# FA 20:1

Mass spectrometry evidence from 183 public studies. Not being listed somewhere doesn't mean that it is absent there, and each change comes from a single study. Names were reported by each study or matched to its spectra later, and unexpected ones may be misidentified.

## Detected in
- blood plasma (Homo sapiens); 33 studies
- blood serum (Homo sapiens); 15 studies
- blood serum (Mus musculus); 12 studies
- liver (Mus musculus); 8 studies
- feces (Homo sapiens); 6 studies
- blood plasma (Rattus norvegicus); 6 studies
- blood plasma (Mus musculus); 5 studies
- cecal contents (Mus musculus); 4 studies
- blood (Homo sapiens); 3 studies
- liver (Homo sapiens); 3 studies
- heart (Mus musculus); 3 studies
- feces (Mus musculus); 3 studies
- kidney (Mus musculus); 3 studies
- skeletal muscle (Mus musculus); 3 studies
- retina (Mus musculus); 3 studies
- lung (Mus musculus); 3 studies
- cerebral cortex (Mus musculus); 3 studies
- hippocampus (Mus musculus); 3 studies
- skeletal muscle (Bos taurus); 2 studies
- kidney (Homo sapiens); 2 studies
- Huh-7 Lok cells (Homo sapiens); 2 studies
- umbilical cord blood plasma (Homo sapiens); 2 studies
- brain (Mus musculus); 2 studies
- ear skin (Mus musculus); 2 studies
- bone marrow-derived macrophages (Mus musculus); 2 studies
- sciatic nerve (Mus musculus); 2 studies
- basal ganglia (Mus musculus); 2 studies
- cerebellum (Mus musculus); 2 studies
- hypothalamus (Mus musculus); 2 studies
- medulla (Mus musculus); 2 studies
- midbrain (Mus musculus); 2 studies
- olfactory bulb (Mus musculus); 2 studies
- pons (Mus musculus); 2 studies
- thalamus (Mus musculus); 2 studies
- lung airways (Mus musculus); 2 studies
- colon contents (Mus musculus); 2 studies
- right ventricle (Rattus norvegicus); 2 studies
- eggs (Aedes albopictus); 1 study
- bulb (Allium sativum); 1 study
- aerial parts (Arabidopsis thaliana); 1 study
- uterine flush (Bos taurus); 1 study
- follicular fluid (Bos taurus); 1 study
- blood serum (Bos taurus); 1 study
- whole animal (Caenorhabditis elegans); 1 study
- MDCK cells (Canis lupus familiaris); 1 study
- cultured cells (Chlamydomonas reinhardtii); 1 study
- fruit (Fragaria x ananassa); 1 study
- whole body (Haemonchus contortus); 1 study
- HEK293 cells (Homo sapiens); 1 study
- scalp (Homo sapiens); 1 study
- white adipose tissue (Homo sapiens); 1 study
- Huh7 cells (Homo sapiens); 1 study
- keratinocytes (Homo sapiens); 1 study
- melanoma cells (Homo sapiens); 1 study
- sputum (Homo sapiens); 1 study
- pancreatic cyst fluid (Homo sapiens); 1 study
- pluripotent stem cells (Homo sapiens); 1 study
- induced neurons (Homo sapiens); 1 study
- subcutaneous adipose tissue (Homo sapiens); 1 study
- GSC 8-11 cells (Homo sapiens); 1 study
- skeletal muscle (Homo sapiens); 1 study
- muscle (Homo sapiens); 1 study
- K562 cells (Homo sapiens); 1 study
- iPSC-derived cardiomyocytes (Homo sapiens); 1 study
- blood serum (Homo sapiens with Plasmodium falciparum); 1 study
- jejunum lumen (Homo sapiens); 1 study
- hepatocytes (Homo sapiens); 1 study
- cord blood plasma (Homo sapiens); 1 study
- intestinal lumen (Homo sapiens); 1 study
- stool (Homo sapiens); 1 study
- fallopian tube epithelial cells (Homo sapiens); 1 study
- ovarian cancer cells (Homo sapiens); 1 study
- left ventricle (Homo sapiens); 1 study
- A549 cells (Homo sapiens); 1 study
- A549 cells (Homo sapiens with Rickettsia parkeri); 1 study
- amniotic fluid (Homo sapiens); 1 study
- HCT116 spheroids (Homo sapiens); 1 study
- HT-29 spheroids (Homo sapiens); 1 study
- red blood cells (Homo sapiens); 1 study
- colorectal tumor (Homo sapiens); 1 study
- mammary epithelial stem-like cells (Homo sapiens); 1 study
- Hep3B cells (Homo sapiens); 1 study
- leaf (Lactuca sativa); 1 study
- liver (Macaca fascicularis); 1 study
- blood serum (Macaca fascicularis); 1 study
- hepatic portal vein serum (Macaca fascicularis); 1 study
- fruit (Malus domestica); 1 study
- brain (Mesocricetus auratus); 1 study
- juvenile whole animal (Metacarcinus magister); 1 study
- whole animal (Metacarcinus magister); 1 study
- blood plasma (Mirounga angustirostris); 1 study
- adrenal gland (Mus musculus); 1 study
- brown adipose tissue (Mus musculus); 1 study
- eye (Mus musculus); 1 study
- small intestine (Mus musculus); 1 study
- testis (Mus musculus); 1 study
- white adipose tissue (Mus musculus); 1 study
- proximal small intestine (Mus musculus); 1 study
- distal small intestine (Mus musculus); 1 study
- peritoneal macrophages (Mus musculus); 1 study
- hindbrain (Mus musculus); 1 study
- gastric antrum (Mus musculus); 1 study
- gastric corpus (Mus musculus); 1 study
- dorsal root ganglion (Mus musculus); 1 study
- glioblastoma neurospheres (Mus musculus); 1 study
- placenta (Mus musculus); 1 study
- cecal contents (Mus musculus with Clostridioides difficile); 1 study
- epididymal adipose tissue (Mus musculus); 1 study
- blood (Mus musculus); 1 study
- small intestine contents (Mus musculus); 1 study
- blood plasma (Mus musculus with Plasmodium chabaudi); 1 study
- cecum (Mus musculus with Escherichia coli); 1 study
- cecum (Mus musculus); 1 study
- tumor-infiltrating neutrophils (Mus musculus); 1 study
- spleen B cells (Mus musculus); 1 study
- blood serum (Mus musculus with Toxoplasma gondii); 1 study
- cultured kidney cells (Mus musculus); 1 study
- lung (Mus musculus with Mycobacterium tuberculosis); 1 study
- colon mucosa (Mus musculus); 1 study
- cortex (Mus musculus); 1 study
- inguinal adipose tissue (Mus musculus); 1 study
- perigonadal adipose tissue (Mus musculus); 1 study
- stomach contents (Mus musculus); 1 study
- proximal small intestine contents (Mus musculus); 1 study
- mid small intestine contents (Mus musculus); 1 study
- distal small intestine contents (Mus musculus); 1 study
- MC38 tumor (Mus musculus); 1 study
- liver tumor (Mus musculus); 1 study
- extensor digitorum longus muscle (Mus musculus); 1 study
- soleus muscle (Mus musculus); 1 study
- gastrocnemius muscle (Mus musculus); 1 study
- CD8+ T cells (Mus musculus); 1 study
- colon (Mus musculus); 1 study
- spleen (Myotis lucifugus); 1 study
- spleen (Myotis lucifugus with Pseudogymnoascus destructans); 1 study
- leaf (Ocimum basilicum); 1 study
- fruit (Phoenix dactylifera); 1 study
- amniotic fluid (Rattus norvegicus); 1 study
- distal colon (Rattus norvegicus); 1 study
- colon (Rattus norvegicus); 1 study
- intestinal neoplasm (Rattus norvegicus); 1 study
- hippocampus (Rattus norvegicus); 1 study
- lung (Rattus norvegicus); 1 study
- liver (Rattus norvegicus); 1 study
- brown adipose tissue (Rattus norvegicus); 1 study
- white adipose tissue (Rattus norvegicus); 1 study
- kidney (Rattus norvegicus); 1 study
- heart (Rattus norvegicus); 1 study
- blood plasma (Tamiasciurus hudsonicus); 1 study
- cultured cells (Trypanosoma brucei brucei); 1 study
- seed (Vigna unguiculata); 1 study
- optic tectum (Xenopus laevis); 1 study
- anther (Zea mays); 1 study
- feces (microbial community with Homo sapiens); 1 study

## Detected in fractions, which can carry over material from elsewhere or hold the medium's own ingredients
- culture medium (Cricetulus griseus); 1 study
- gastric antrum, isolated glands (Mus musculus); 1 study
- gastric corpus, isolated glands (Mus musculus); 1 study
- heart, mitochondria (Mus musculus); 1 study
- gastrocnemius muscle, mitochondria (Rattus norvegicus); 1 study

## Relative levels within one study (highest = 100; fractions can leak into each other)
- Mus musculus: pons 100, thalamus 94, midbrain 82, medulla 71, down to hippocampus 35

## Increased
- high-dose glucagon vs placebo, both at 71 h of infusion — blood plasma of healthy adults with overweight or obesity — 1.7× (n=10)
- delivery vs first trimester — maternal blood plasma from pregnant women — 2.2× (n=56)
- delivery vs first trimester — plasma of pregnant women — 2.7× (n=44)
- high-fat diet vs low-fat control diet, after meal — blood plasma of rats fed a high-fat diet vs blood plasma of rats fed a low-fat control diet — 1.9× (n=10)
- diabetic kidney disease vs healthy control — blood plasma of adult human donors — 1.7× (n=15)
- 3 h after moderate-intensity exercise vs before exercise — blood plasma of untrained adult men in the moderate-intensity exercise arm — 7.4× (n=9)
- 3 h after sprint-interval exercise vs before exercise — blood plasma of untrained adult men in the sprint-interval exercise arm — 3.6× (n=10)
- secondary progressive MS vs benign MS — serum of patients with multiple sclerosis — 1.7× (n=13)
- high-fat high-sugar diet vs chow diet control — peripheral blood serum of aged male cynomolgus macaques — 11× (n=3)
- spontaneous type 2 diabetes vs healthy control, both on chow diet — peripheral blood serum of aged male cynomolgus macaques — 6.2× (n=3)
- immediately after race walking vs before exercise — serum of male student race walkers — 2.7× (n=19)
- immediately after race walk vs before race walk — serum of male student race-walking athletes — 2.5× (n=19)
- cholelithiasis with Liver-Gallbladder Damp-Heat syndrome vs healthy — serum of adults with cholelithiasis vs serum of adults — 1.8× (n=28)
- TLR3 ligand (48 h) vs untreated — bone marrow-derived macrophages from male C57BL/6J mice — 1.5× (n=4)
- TLR4 ligand (48 h) vs untreated — bone marrow-derived macrophages from male C57BL/6J mice — 1.6× (n=4)
- TLR7 ligand (48 h) vs untreated — bone marrow-derived macrophages differentiated in culture from C57BL/6J mice — 1.5× (n=4)
- TLR2 ligand (48 h) vs untreated — bone marrow-derived macrophages from C57BL/6J mice — 1.6× (n=4)
- TLR3 ligand (48 h) vs untreated — bone marrow-derived macrophages from C57BL/6J mice — 2.2× (n=4)
- TLR4 ligand (48 h) vs untreated — bone marrow-derived macrophages from C57BL/6J mice — 1.8× (n=4)
- TLR7 ligand (48 h) vs untreated — bone marrow-derived macrophages from C57BL/6J mice — 2.1× (n=4); this study has 2 more such comparisons
- TLR3 ligand vs untreated — bone marrow-derived macrophages from C57BL/6J mice, wild-type — 1.6× (n=4)
- TLR4 ligand vs untreated — bone marrow-derived macrophages from C57BL/6J mice, wild-type — 2.2× (n=4)
- TLR4 ligand plus interferon-gamma vs untreated — bone marrow-derived macrophages from C57BL/6J mice, wild-type — 1.6× (n=4)
- TLR4 ligand plus interferon-gamma vs untreated, in IFNAR knockout cells — bone marrow-derived macrophages from C57BL/6J mice, IFNAR knockout — 1.6× (n=4)
- 30 h after C. difficile challenge vs before challenge — cecal content of cefoperazone-treated adult C57BL/6 mice — 2.1× (n=7)
- AOM vs control — colon of rats — 2× (n=3)
- MIPS15 (1 µM, 5 h) vs DMSO — cultured bloodstream-form Trypanosoma brucei brucei strain 427 cells — 1.8× (n=4)
- Spade vs wild type at 10 weeks — ear skin of mice at 10 weeks of age — 13× (n=3)
- oleic acid (24 h) vs basal medium, in wild-type PNPLA3 cells — human Hep3B cells expressing wild-type PNPLA3 — 3.1× (n=12)
- oleic acid (24 h) vs basal medium, in PNPLA3(I148M) cells — human Hep3B cells expressing PNPLA3(I148M) — 3.2× (n=12)
- fatty acid-enriched medium vs untreated — cultured primary human hepatocytes — 3.1× (n=4)
- 1000 nM methotrexate (24 h) vs vehicle — human K562 cells — 2.4× (n=10)
- warm ischaemia (10-60 min) after resection vs intraoperative in vivo sampling — human adjacent normal kidney tissue from patients with clear cell renal cell carcinoma — 20× (n=5)
- acute 1% CCl4 vs olive oil control — liver of adult male mice — 1.7× (n=6)
- acute 5% CCl4 vs olive oil control — liver of adult male mice — 2.1× (n=6)
- 35 °C vs 25 °C germination, both dark and 80% water — seeds of cowpea (Vigna unguiculata) — 340000× (n=3)

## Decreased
- 270 min into clamp vs baseline, in controls — EDTA blood samples from adolescents — 9.3× (n=6)
- 270 min into clamp vs baseline, in PCOS — EDTA blood samples from adolescents — 7.9× (n=18)
- 120 min after oral glucose load vs fasting, in PCOS — EDTA blood samples from adolescents — 3.6× (n=13)
- 60 min after insulin vs before insulin — plasma of northern elephant seal pups fasting 1-2 weeks after weaning — 9.6× (n=4)
- low-dose glucagon infusion 4 h vs before infusion — blood plasma of healthy adults with overweight or obesity — 2.4× (n=11)
- high-dose glucagon infusion 4 h vs before infusion — blood plasma of healthy adults with overweight or obesity — 3.3× (n=10)
- Toxoplasma gondii infection (9 weeks) vs uninfected — serum of adult male C57BL/6 mice — 1.7× (n=8)
- high-cellulose purified diet with 8% inulin vs low-fiber purified diet, both with anti-PD-1 — feces of female C57BL/6J mice bearing subcutaneous tumors — 2.3× (n=6)
- transverse aortic constriction vs sham, in Pla2g6 wild-type mice — hearts of adult male C57BL/6J mice — 2× (n=4)
- house dust mite sensitization vs saline, filtered air — microdissected lung airways of adult male BALB/c mice — 1.6× (n=8)
- mdx/mTR vs wild type — tibialis anterior muscle of mice — 1.5× (n=6)